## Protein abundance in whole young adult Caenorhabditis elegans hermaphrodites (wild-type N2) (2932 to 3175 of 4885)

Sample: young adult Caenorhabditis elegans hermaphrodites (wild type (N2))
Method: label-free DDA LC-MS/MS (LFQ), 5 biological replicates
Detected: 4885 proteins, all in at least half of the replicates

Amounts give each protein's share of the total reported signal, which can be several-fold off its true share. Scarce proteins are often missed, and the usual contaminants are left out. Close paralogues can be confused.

2932. panl-3, PAN2-PAN3 deadenylation complex subunit PAN3 [P34653]	18 ppm
2933. gstk-1, Glutathione S-transferase kappa 1 [Q09652]	18 ppm
2934. CELE_F01F1.2, COX assembly mitochondrial protein [Q19093]	18 ppm
2935. wdr-5.1, WD repeat-containing protein wdr-5.1 [Q17963]	18 ppm
2936. CELE_T19B4.5, Uncharacterized protein [P91453]	17 ppm
2937. mrpl-18, Large ribosomal subunit protein uL18m [P34378]	17 ppm, seen in 3 of 5
2938. acl-1, Putative 1-acyl-sn-glycerol-3-phosphate acyltransferase acl-1 [Q93841]	17 ppm
2939. hil-5, Histone H1.5 [O01833]	17 ppm, seen in 4 of 5
2940. CELE_D2023.6, ABC1 domain-containing protein [O17735]	17 ppm
2941. CELE_ZK742.3, Oxidored_FMN domain-containing protein [Q23090]	17 ppm
2942. ints-4, INTegrator complex Subunit homolog [O18167]	17 ppm
2943. T09A5.5, Uncharacterized protein T09A5.5 [P45965]	17 ppm
2944. ham-3, SWI/SNF chromatin-remodeling accessory subunit 1 [Q09646]	17 ppm
2945. cdd-2, Cytidine deaminase (EC 3.5.4.5) (Cytidine aminohydrolase) [Q20628]	17 ppm, seen in 4 of 5
2946. CELE_F41D9.2, DOMON domain-containing protein [H2KZN7]	17 ppm
2947. aos-1, SUMO-activating enzyme subunit aos-1 [Q17820]	17 ppm, seen in 4 of 5
2948. ccf-1, CCR4-NOT transcription complex subunit 7 [Q17345]	17 ppm
2949. CELE_Y57A10A.13, 3'-5' exonuclease domain-containing protein [Q9NA69]	17 ppm
2950. M142.8, Protein-lysine N-methyltransferase M142.8 [Q5WRN3]	17 ppm
2951. C05C8.7, mannose-6-phosphate isomerase [O16315]	17 ppm
2952. gna-1, Glucosamine 6-phosphate N-acetyltransferase [Q17427]	17 ppm
2953. mel-28, Protein mel-28 [Q18508]	17 ppm
2954. coq-3, Ubiquinone biosynthesis O-methyltransferase, mitochondrial [O18235]	17 ppm
2955. CELE_F33A8.4, CTCHY-type domain-containing protein [O62214]	17 ppm
2956. gpaa-1, GlycosylPhosphatidylinositol Anchor Attachment 1 homolog [A0A131MCX4]	17 ppm
2957. mrps-33, Mitochondrial Ribosomal Protein, Small [Q19685]	17 ppm, seen in 4 of 5
2958. CELE_T12D8.10, BolA family protein [Q69ZI6]	17 ppm
2959. CELE_Y10G11A.1, 5'-nucleotidase [Q95ZJ9]	17 ppm
2960. CELE_ZK546.2, Disease resistance R13L4/SHOC-2-like LRR domain-containing protein [Q23526]	17 ppm
2961. B0416.5, Uncharacterized protein B0416.5 [Q11073]	17 ppm
2962. CELE_M05D6.2, T-complex protein 11-like protein 1 [G5ECL1]	17 ppm
2963. CELE_Y48E1B.3, Geranylgeranyl transferase type-1 subunit beta [O18197]	17 ppm
2964. C47E12.2, ADP/ATP translocase [Q18683]	17 ppm
2965. rsl-24D1, Probable ribosome biogenesis protein RLP24 [Q17606]	17 ppm
2966. CELE_Y19D10B.6, Peptidase_M13 domain-containing protein [Q9N566]	17 ppm
2967. hrpl-1, Heterogeneous nuclear RibonucleoProtein (HnRNP) L homolog [Q95QR5]	17 ppm
2968. cdh-8, CaDHerin family [U4PEL1]	17 ppm
2969. trxr-2, Probable glutathione reductase 2 [P30635]	17 ppm
2970. npp-2, Nuclear pore complex protein Nup85 [Q22078]	17 ppm
2971. C16A3.4, C2H2-type domain-containing protein [Q18037]	17 ppm
2972. lipl-5, Lipase lipl-5 [O61866]	17 ppm
2973. ggtb-1, Probable geranylgeranyl transferase type-2 subunit beta [P41992]	17 ppm
2974. C08E8.4, DUF1768 domain-containing protein [G5EFJ3]	17 ppm
2975. CELE_F26F4.12, ANK_REP_REGION domain-containing protein [Q95QI6]	17 ppm
2976. mct-4, MFS domain-containing protein [H2L0E6]	17 ppm
2977. CELE_W04B5.3, Galectin domain-containing protein [H2KZL1]	17 ppm
2978. CELE_F55G11.4, CUB_2 domain-containing protein [G5EC22]	17 ppm
2979. F09G8.7, Uncharacterized protein F09G8.7 [P34392]	17 ppm
2980. CELE_Y49E10.16, Lipase_3 domain-containing protein [Q9XTU5]	17 ppm
2981. fmo-3, Dimethylaniline monooxygenase [G5ECJ8]	17 ppm
2982. mboa-6, Lysophospholipid acyltransferase 5 [O01925]	17 ppm
2983. lin-5, Spindle apparatus protein lin-5 [P45970]	17 ppm
2984. nasp-1, Protein NASP homolog 1 [Q17886]	17 ppm
2985. mpst-4, Putative thiosulfate sulfurtransferase mpst-4 [P91247]	17 ppm
2986. cyp-14a5, CYtochrome P450 family [Q27531]	17 ppm, seen in 4 of 5
2987. tofu-6, Embryonic developmental protein tofu-6 [Q09293]	17 ppm
2988. mlt-7, Peroxidase mlt-7 [Q23490]	17 ppm
2989. hmr-1, Cadherin-related hmr-1 [Q967F4]	17 ppm
2990. C08B11.9, Uncharacterized protein C08B11.9 [Q09227]	17 ppm
2991. glrx-21, Glutaredoxin domain-containing protein [Q9N4P2]	17 ppm
2992. C48B6.2, U3 small nucleolar ribonucleoprotein protein imp3 [O01513]	17 ppm, seen in 4 of 5
2993. plk-1, Serine/threonine-protein kinase plk-1 [P34331]	17 ppm
2994. pelo-1, Protein pelota homolog [P50444]	17 ppm
2995. stdh-1, Putative steroid dehydrogenase 1 [Q17703]	17 ppm
2996. lem-2, LEM protein 2 [Q9XTB5]	17 ppm
2997. phat-4, PHAryngeal gland Toxin-related [O16424]	17 ppm
2998. mrpl-1, Mitochondrial Ribosomal Protein, Large [Q7KPW7]	17 ppm, seen in 4 of 5
2999. bcas-2, BCAS splicing factor homolog [Q22417]	17 ppm
3000. CELE_F49C12.9, UBA domain-containing protein [P90879]	17 ppm
3001. snf-3, Sodium- and chloride-dependent betaine transporter [G5EBN9]	17 ppm
3002. CELE_M05D6.5, HIG1 domain-containing protein [B7WN91]	17 ppm, seen in 3 of 5
3003. pgal-1, Probable peptidyl-alpha-hydroxyglycine alpha-amidating lyase pgal-1 [P91268]	17 ppm
3004. cfim-2, Cleavage Factor IM (CFIm) homolog [Q18937]	17 ppm
3005. C35D10.10, Thioredoxin-related transmembrane protein 2 homolog [Q18484]	17 ppm
3006. exos-1, Exosome complex component CSL4 homolog [Q9XXD2]	16 ppm
3007. CELE_Y75B8A.24, 1-phosphatidylinositol 4-kinase [Q9XW63]	16 ppm
3008. kmo-1, Kynurenine 3-monooxygenase [Q21795]	16 ppm
3009. prp-4, WD_REPEATS_REGION domain-containing protein [Q93339]	16 ppm
3010. gstk-2, Glutathione s-transferase kappa 2 [Q18973]	16 ppm
3011. spds-1, PABS domain-containing protein [G5EFG3]	16 ppm
3012. Y62E10A.11, Putative guanine nucleotide exchange factor MSS4 homolog [Q9U1X4]	16 ppm, seen in 4 of 5
3013. gcsh-2, Glycine cleavage system H protein [Q20634]	16 ppm, seen in 4 of 5
3014. C08F8.2, ATP-dependent RNA helicase SUV3 homolog, mitochondrial [Q17828]	16 ppm
3015. CELE_R12C12.5, Charged multivesicular body protein 4b [Q21959]	16 ppm
3016. cest-9.1, Carboxyl ESTerase domain containing [Q93254]	16 ppm
3017. C34C6.4, Glucose-methanol-choline oxidoreductase N-terminal domain-containing protein [Q18429]	16 ppm
3018. nol-14, NucleOLar protein [Q9N3Q9]	16 ppm
3019. ZK643.5, Uncharacterized protein ZK643.5 [P30651]	16 ppm
3020. vps-24, Related to yeast Vacuolar Protein Sorting factor [Q9GYK4]	16 ppm
3021. col-63, Col_cuticle_N domain-containing protein [Q94399]	16 ppm
3022. cyn-12, Peptidyl-prolyl cis-trans isomerase (PPIase) (EC 5.2.1.8) [Q18445]	16 ppm, seen in 4 of 5
3023. scc-2, Nipped-B-like protein scc-2 [Q95XZ5]	16 ppm
3024. CELE_F27C1.6, Small-subunit processome [P91280]	16 ppm
3025. CELE_F42F12.4, 1,2-dihydroxy-3-keto-5-methylthiopentene dioxygenase (EC 1.13.11.54) (Acireductone dioxygenase (Fe(2+)-requiring)) (ARD) (Fe-ARD) [Q20340]	16 ppm
3026. C23H3.9, Lactamase_B domain-containing protein [Q6A5A0]	16 ppm, seen in 4 of 5
3027. cpd-1, CarboxyPeptidase D family [P91359]	16 ppm
3028. cogc-3, Conserved Oligomeric Golgi (COG) Component [Q6AW08]	16 ppm
3029. lpd-8, Nfu_N domain-containing protein [Q21915]	16 ppm
3030. pix-1, PIX (PAK (p21-activated kinase) Interacting eXchange factor) homolog [Q21430]	16 ppm
3031. CELE_F58E6.13, DDE_Tnp_Tn3 domain-containing protein [F5GUB1]	16 ppm
3032. acl-2, Putative 1-acyl-sn-glycerol-3-phosphate acyltransferase acl-2 [Q22267]	16 ppm
3033. exos-4.1, Putative exosome complex component RRP41 [Q17533]	16 ppm
3034. acl-7, Dihydroxyacetone phosphate acyltransferase (PlsC domain-containing protein) [G5EFP8]	16 ppm
3035. CELE_R05D11.9, Sphingomyelin phosphodiesterase 4 [Q95ZR2]	16 ppm
3036. mrpl-54, Mitochondrial Ribosomal Protein, Large [O17839]	16 ppm
3037. strl-1, Steroidogenic acute regulatory-like protein 1 [O17883]	16 ppm
3038. deps-1, P-granule-associated protein deps-1 [Q9N303]	16 ppm
3039. CELE_Y54E10BR.4, RNA-binding protein NOB1 [Q9N3D3]	16 ppm, seen in 4 of 5
3040. cids-1, CID domain-containing protein 1 [P34281]	16 ppm
3041. CELE_Y14H12B.2, SPK domain-containing protein [Q9TYP8]	16 ppm
3042. ent-2, Equilibrative Nucleoside Transporter [Q93871]	16 ppm, seen in 4 of 5
3043. mdf-2, HORMA domain-containing protein [Q9NGT3]	16 ppm
3044. spot-1, Putative methyltransferase spot-1 [Q10950]	16 ppm
3045. F09G2.8, Probable phospholipase D F09G2.8 [O17405]	16 ppm
3046. CELE_F38A5.2, TraB domain-containing protein [Q95Q55]	16 ppm
3047. CELE_D2045.8, BTB domain-containing protein [Q18986]	16 ppm
3048. CELE_Y71H2AM.20, Serine/threonine-protein phosphatase 2A activator (EC 5.2.1.8) (Phosphotyrosyl phosphatase activator) [Q9BL35]	16 ppm
3049. faah-3, Amidase domain-containing protein [O45089]	16 ppm
3050. lin-23, F-box/WD repeat-containing protein lin-23 [Q09990]	16 ppm
3051. CELE_W01F3.2, Uncharacterized protein [O62390]	16 ppm, seen in 4 of 5
3052. C49H3.3, UPF0642 protein YBL028C [Q9GYQ6]	16 ppm
3053. CELE_W05H12.1, Activin_recp domain-containing protein [G5EG41]	15 ppm
3054. sod-4, Extracellular superoxide dismutase [Cu-Zn] [P34461]	15 ppm
3055. ptp-2, Tyrosine-protein phosphatase non-receptor type ptp-2 [G5EC24]	15 ppm
3056. bud-31, Protein BUD31 homolog [P34313]	15 ppm
3057. npp-22, Nucleoporin ndc-1 [Q8I4N3]	15 ppm
3058. apl-1, Amyloid-beta-like protein [Q10651]	15 ppm
3059. cyh-1, CYclin H [Q9N4U0]	15 ppm
3060. ugt-2, UDP-GlucuronosylTransferase [Q17404]	15 ppm
3061. dhs-11, DeHydrogenases, Short chain [A0A163UT65]	15 ppm
3062. nck-1, NCK (Non-Catalytic region of tyrosine Kinase) adaptor protein family [Q95PX0]	15 ppm
3063. imp-2, Intramembrane protease 2 [P49049]	15 ppm
3064. CELE_Y71H2B.5, Aminotran_5 domain-containing protein [Q9N4F1]	15 ppm
3065. msh-6, DNA mismatch repair protein [Q9N3T8]	15 ppm
3066. sax-1, Serine/threonine-protein kinase sax-1 [Q2L6W9]	15 ppm
3067. Y47D3A.21, Density-regulated protein homolog [Q9NAH4]	15 ppm
3068. CELE_F53H4.2, DUF19 domain-containing protein [Q93778]	15 ppm
3069. C29E4.12, Protein FMC1 homolog [Q8MNU8]	15 ppm
3070. cfim-1, Cleavage and polyadenylation specificity factor subunit 5 [Q93716]	15 ppm
3071. ivns-1, BTB domain-containing protein [Q21854]	15 ppm, seen in 4 of 5
3072. faah-4, Monoglyceride lipase faah-4 [Q9U217]	15 ppm
3073. jph-1, JunctoPHilin [Q22667]	15 ppm, seen in 4 of 5
3074. CELE_R148.5, PID domain-containing protein [Q8ITY9]	15 ppm
3075. pdpr-1, Pyruvate Dehydrogenase Phosphatase Regulatory subunit [Q9U300]	15 ppm
3076. pph-4.1, Serine/threonine-protein phosphatase 4 catalytic subunit 1 [Q9XW79]	15 ppm
3077. CELE_F58F9.3, Restriction endonuclease [Q20990]	15 ppm
3078. rpoa-12, DNA-directed RNA polymerase subunit [O17587]	15 ppm
3079. cox-18, Cytochrome OXidase assembly protein [Q9N356]	15 ppm
3080. CELE_T24C12.3, PfkB domain-containing protein [Q22721]	15 ppm, seen in 4 of 5
3081. klp-18, Kinesin motor domain-containing protein (Kinesin-like protein-18) [G5EBX0]	15 ppm
3082. cdh-7, CaDHerin family [O62328]	15 ppm
3083. mev-1, Succinate dehydrogenase cytochrome b560 subunit, mitochondrial [P41956]	15 ppm
3084. ugt-60, Putative UDP-glucuronosyltransferase ugt-60 [P34317]	15 ppm
3085. glc-1, Glutamate-gated chloride channel alpha [G5EBR3]	15 ppm
3086. Q23398	15 ppm, seen in 4 of 5
3087. CELE_F20D12.2, PCI domain-containing protein [Q19643]	15 ppm
3088. CELE_F09C3.2, Phosphoglycolate phosphatase [O17773]	15 ppm
3089. C40H1.8, Lipase_3 domain-containing protein [Q7YX61]	15 ppm
3090. rcs-1, RING-type domain-containing protein [A8WFJ8]	15 ppm
3091. spp-17, Saposin B-type domain-containing protein [Q8WSN3]	15 ppm
3092. tag-281, Uncharacterized protein [Q9U3J3]	15 ppm
3093. acbp-5, Acyl-Coenzyme A Binding Protein [Q9XVJ0]	15 ppm
3094. wrt-1, Warthog protein 1 [Q94128]	15 ppm
3095. fkb-4, Peptidylprolyl isomerase (EC 5.2.1.8) [Q23338]	15 ppm, seen in 4 of 5
3096. CELE_Y71H2AM.6, DNA/pantothenate metabolism flavoprotein C-terminal domain-containing protein [Q9BL36]	15 ppm
3097. suro-1, Putative carboxypeptidase suro-1 [Q9XU75]	15 ppm
3098. CELE_Y50D4B.4, PAW domain-containing protein Y50D4B.3 [A0A0K3ASH9]	15 ppm
3099. etr-1, ELAV-type RNA binding protein variant A (Elav-type ribonucleoprotein) (RRM domain-containing protein) [A7KQE9]	15 ppm, seen in 4 of 5
3100. zig-6, Zwei Ig domain protein zig-6 [Q22125]	15 ppm
3101. CELE_Y41C4A.32, WD_REPEATS_REGION domain-containing protein [A0A1D3PDA8]	15 ppm
3102. K07E1.1, Probable inactive acireductone dioxygenase 2 [Q09407]	15 ppm
3103. exl-1, Chloride intracellular channel exl-1 [O45405]	15 ppm
3104. erv-46, Yeast ERV (ER to Golgi transport Vesicle protein) homolog [Q93878]	15 ppm, seen in 4 of 5
3105. C55A6.6, DeHydrogenases, Short chain [O17721]	15 ppm
3106. cdk-1, Cyclin-dependent kinase 1 [P34556]	15 ppm
3107. CELE_Y54E5A.7, B30.2/SPRY domain-containing protein [Q9XWK4]	15 ppm
3108. pfs-2, pre-mRNA 3' end processing protein pfs-2 [U4PCM1]	15 ppm, seen in 4 of 5
3109. ints-7, INTegrator complex Subunit homolog [G5EDW9]	15 ppm
3110. F10E9.4, Uncharacterized protein F10E9.4 [P34398]	15 ppm
3111. CELE_K03B8.6, Uncharacterized protein [Q21182]	15 ppm
3112. CELE_Y12A6A.1, TPM domain-containing protein [Q9XXJ4]	15 ppm
3113. zyg-12, Zygote defective protein 12 [Q23529]	15 ppm
3114. CELE_Y55F3BR.6, SHSP domain-containing protein [Q9N350]	15 ppm, seen in 4 of 5
3115. C39B5.5, Cystatin [C2BR91]	15 ppm
3116. CELE_F48E8.2, E2F-associated phosphoprotein [Q09395]	15 ppm, seen in 3 of 5
3117. CELE_K07A12.4, Tr-type G domain-containing protein [Q564V6]	15 ppm
3118. kup-1, Protein kup-1 [P34705]	15 ppm
3119. let-413, Protein Scribble homolog let-413 [O61967]	15 ppm
3120. aatf-1, AATF homolog [Q9GUM5]	15 ppm
3121. C23G10.8, DUF1768 domain-containing protein [Q9GYR5]	15 ppm
3122. pgp-14, P-glycoprotein 14 [G5EG61]	15 ppm
3123. pps-1, Bifunctional 3'-phosphoadenosine 5'-phosphosulfate synthase pps-1 [A0A061AE05]	15 ppm
3124. CELE_F47G3.1, Bravo_FIGEY domain-containing protein [Q9GYN6]	15 ppm
3125. nape-1, N-acyl-phosphatidylethanolamine-hydrolyzing phospholipase D 1 [Q965X7]	15 ppm
3126. ufm-1, Ubiquitin-fold modifier 1 [P34661]	15 ppm
3127. CELE_Y59E9AL.2, Nematode Specific Peptide family [G5ECF8]	15 ppm
3128. nlp-40, Neuropeptide-like peptides nlp-40 [Q9N4D8]	15 ppm
3129. CELE_F09F7.6, Ferritin [Q19276]	14 ppm
3130. mcm-3, MCM domain-containing protein [Q9XVR7]	14 ppm
3131. ugt-28, UDP-GlucuronosylTransferase [P91038]	14 ppm
3132. faah-2, Amidase domain-containing protein [Q17447]	14 ppm, seen in 4 of 5
3133. CELE_F54A3.2, TOG domain-containing protein [Q9N4J7]	14 ppm
3134. CELE_F41B4.1, ZM domain-containing protein [Q966J6]	14 ppm
3135. gtf-2f1, Transcription initiation factor IIF subunit alpha [Q17558]	14 ppm
3136. coa-5, Cytochrome Oxidase Assembly subunits [Q9XW18]	14 ppm, seen in 4 of 5
3137. col-12/col-13, Cuticle collagen 12 [P20630]	14 ppm, seen in 4 of 5
3138. CELE_Y69E1A.2, Nematode Specific Peptide family [Q9XW38]	14 ppm
3139. slc-36.5, Aa_trans domain-containing protein [Q18595]	14 ppm, seen in 4 of 5
3140. clp-7, Calpain catalytic domain-containing protein [Q9N4B1]	14 ppm
3141. cyp-35a4, CYtochrome P450 family [O16220]	14 ppm
3142. CELE_Y87G2A.19, LITAF domain-containing protein [Q56VY4]	14 ppm
3143. lias-1, Lipoyl synthase, mitochondrial [Q21452]	14 ppm
3144. CELE_F54D5.4, DUF19 domain-containing protein [Q20770]	14 ppm
3145. famk-1, Extracellular serine/threonine protein kinase CeFam20 [Q9XTW2]	14 ppm, seen in 4 of 5
3146. CELE_Y48A6B.7, CMP/dCMP-type deaminase domain-containing protein [Q9XXD0]	14 ppm
3147. CELE_Y71H2AM.1, N(6)-L-threonylcarbamoyladenine synthase [Q9BL28]	14 ppm
3148. dec-7, Defecation cycle abnormal dec-7 [P34501]	14 ppm
3149. B0379.1, Uncharacterized protein [Q9XU45]	14 ppm, seen in 3 of 5
3150. mct-6, MFS domain-containing protein [O17328]	14 ppm
3151. slc-25a21, SLC (SoLute Carrier) homolog [O62347]	14 ppm
3152. CELE_Y57G11C.9, RRM domain-containing protein [Q9U203]	14 ppm
3153. rab-14, RAB family [Q93874]	14 ppm
3154. CELE_F25B4.5, Pre-mRNA-processing factor 39 [Q22961]	14 ppm
3155. CELE_Y39A3CL.4, TLDc domain-containing protein [G4SRU7]	14 ppm
3156. CELE_M04B2.4, DAO domain-containing protein [Q21504]	14 ppm
3157. vps-11, Vacuolar protein sorting-associated protein 11 homolog [Q09600]	14 ppm
3158. ctsa-4.1, Serine carboxypeptidase ctsa-4.1 [Q09991]	14 ppm
3159. uba-2, SUMO-activating enzyme subunit uba-2 [Q9NAN1]	14 ppm
3160. cdc-42, Cell division control protein 42 homolog [Q05062]	14 ppm, seen in 4 of 5
3161. ehbp-1, EH (Eps-15-homology) domain Binding Protein family [G5ECW3]	14 ppm
3162. C31H5.6, BAAT/acyl-CoA thioester hydrolase protein [B3WFZ3]	14 ppm
3163. C50D2.7, Probable ADP-dependent glucokinase [Q86S40]	14 ppm
3164. mtx-1, Metaxin-1 homolog [O45503]	14 ppm
3165. pho-11, Putative acid phosphatase 11 [Q09451]	14 ppm
3166. mrrf-1, Ribosome-recycling factor, mitochondrial [P91478]	14 ppm
3167. K02C4.3, Probable ubiquitin carboxyl-terminal hydrolase K02C4.3 [Q09931]	14 ppm
3168. cest-4, COesterase domain-containing protein [O45083]	14 ppm
3169. npp-14, Nuclear pore complex protein 14 [Q17602]	14 ppm
3170. CELE_Y76A2B.5, Methylmalonic aciduria and homocystinuria type D homolog, mitochondrial [Q9XWC9]	14 ppm
3171. cyp-29a2, CYtochrome P450 family [G5EC97]	14 ppm
3172. CELE_R07E4.3, Cytochrome b-c1 complex subunit 8 [Q21817]	14 ppm
3173. vha-20, Vacuolar H ATPase [Q9XTY9]	14 ppm
3174. wdr-48, WD repeat-containing protein 48 homolog [Q20059]	14 ppm
3175. abhd-12, Hydrolase_4 domain-containing protein [Q965S2]	14 ppm